# PA0536 (TPM domain-containing protein), Pseudomonas aeruginosa

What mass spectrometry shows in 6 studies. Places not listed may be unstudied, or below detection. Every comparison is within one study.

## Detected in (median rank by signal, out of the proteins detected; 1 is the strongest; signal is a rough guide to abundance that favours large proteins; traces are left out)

- cultured cells	rank 1800 of 3800 (4 studies, 1400 to 2200)
- cultured cells (Pseudomonas aeruginosa with Pseudomonas phage WCHPA-P1)	rank 2200 of 3400 (1 study)

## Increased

- carbenicillin (4 h) vs untreated 4 h control [Pseudomonas aeruginosa clinical isolate LESB58 grown in cation-adjusted Mueller-Hinton broth]: 28x (n=4)
- piperacillin (4 h) vs untreated 4 h control [Pseudomonas aeruginosa clinical isolate LESB58 grown in cation-adjusted Mueller-Hinton broth]: 2x (n=4)